Toxoplasma gondii Eukaryotic translation initiation factor 5A (TGGT1_251810)

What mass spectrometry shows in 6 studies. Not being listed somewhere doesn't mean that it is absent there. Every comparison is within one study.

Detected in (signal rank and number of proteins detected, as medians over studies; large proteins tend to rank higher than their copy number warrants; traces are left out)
* cultured cells  no. 57 of 2600 (1 study)
* tachyzoites  no. 120 of 4400 (3 studies, 36 to 170)

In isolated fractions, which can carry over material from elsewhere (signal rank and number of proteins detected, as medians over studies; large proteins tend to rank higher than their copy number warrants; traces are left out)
* tachyzoites, vesicle-depleted supernatant  no. 43 of 510 (1 study)
* tachyzoites, secreted proteins  no. 56 of 610 (1 study)

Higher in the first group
* Toxoplasma gondii infection vs uninfected [cultured human cells]: quantified only in infected (n=6)